UL71 (Tegument protein UL51 homolog), Human cytomegalovirus

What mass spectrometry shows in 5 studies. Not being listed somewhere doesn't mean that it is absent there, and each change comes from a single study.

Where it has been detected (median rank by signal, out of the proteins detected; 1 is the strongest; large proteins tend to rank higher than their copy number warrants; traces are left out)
* HFFF-TERT fibroblasts (Homo sapiens with Human betaherpesvirus 5) [rank 730 of 7800 (1 study)]
* HFFF2 cells (Homo sapiens with Human betaherpesvirus 5) [rank 730 of 6800 (1 study)]
* fibroblasts (Homo sapiens with Human betaherpesvirus 5) [rank 1000 of 6900 (1 study)]

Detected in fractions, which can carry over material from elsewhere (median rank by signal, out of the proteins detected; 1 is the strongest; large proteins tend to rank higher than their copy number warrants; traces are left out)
* fibroblasts, virions (human cytomegalovirus with Homo sapiens) [rank 36 of 400 (1 study)]
* virions (Human betaherpesvirus 5 with Homo sapiens) [rank 100 of 2300 (2 studies, 69 to 140)]